Title: Bos taurus Eukaryotic translation initiation factor 3 subunit E (EIF3E)

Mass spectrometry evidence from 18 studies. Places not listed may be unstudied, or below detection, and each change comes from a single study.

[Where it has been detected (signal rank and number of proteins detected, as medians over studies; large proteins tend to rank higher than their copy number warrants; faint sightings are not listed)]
- rumen epithelium [rank 430 of 3000 (1 study)]
- granulosa cells [rank 550 of 4100 (1 study)]
- MDBK cells [rank 490 of 3100 (1 study)]
- blastocyst [rank 410 of 2200 (2 studies, 370 to 440)]
- MDBK cells (Bos taurus with Caprine alphaherpesvirus 1) [rank 500 of 3100 (1 study)]
- submandibular gland [rank 560 of 3100 (1 study)]
- kidney [rank 820 of 5200 (1 study)]
- arcuate nucleus [rank 920 of 4300 (1 study)]
- anterior pituitary [rank 1100 of 3800 (1 study)]
- corpus luteum [rank 800 of 1700 (1 study)]
- cumulus cells [rank 980 of 2100 (1 study)]
- endometrial epithelial cells [rank 1100 of 1700 (1 study)]
- myoblasts [rank 2100 of 4800 (1 study)]
- sperm [rank 1700 of 2500 (1 study)]
- testis [rank 2500 of 4400 (1 study)]

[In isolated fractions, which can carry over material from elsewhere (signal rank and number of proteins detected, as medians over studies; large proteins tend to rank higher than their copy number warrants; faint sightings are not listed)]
- uterine fluid, extracellular vesicles [rank 290 of 2100 (1 study)]

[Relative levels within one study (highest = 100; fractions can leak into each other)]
- blastocyst 100, 8-12 cell embryo 9, 4-6 cell embryo 8

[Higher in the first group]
- pregnancy month >7 vs month 1-2 — corpus luteum of German Fleckvieh dairy cows — 1.6-fold (n=8)
- blastocyst vs 8-12 cell stage — pools of 4 in vivo-developed embryos from Holstein donor cows — quantified only in blastocyst (n=4)

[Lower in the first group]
- estrous cycle day 8-12 vs day 5-7 — corpus luteum of German Fleckvieh dairy cows — 1.9-fold (n=8)
- conventional differentiation medium vs undifferentiated myoblasts in myoblast medium — primary bovine myoblast lines derived from skeletal muscle and expanded in culture — 1.4-fold (n=2)

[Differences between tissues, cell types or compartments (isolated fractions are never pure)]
- outer cortex region 2 vs inner cortex — insoluble fraction of lens cortex fiber cells from bovine lenses — 6.9-fold higher (n=4)